nif3l1 – NIF3-like protein 1, Danio rerio [Q4KMJ5]

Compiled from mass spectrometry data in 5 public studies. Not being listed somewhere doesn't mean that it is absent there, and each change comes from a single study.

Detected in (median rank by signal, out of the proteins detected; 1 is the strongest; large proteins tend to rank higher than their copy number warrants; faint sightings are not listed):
- larval trunk  #1000 of 6800 (1 study)
- PAC2 cells  #2500 of 6400 (1 study)
- sperm  #2300 of 4700 (1 study)
- ventricle  #2300 of 5000 (1 study)
- atrium  #2700 of 5300 (1 study)
- larva  #3600 of 6000 (1 study)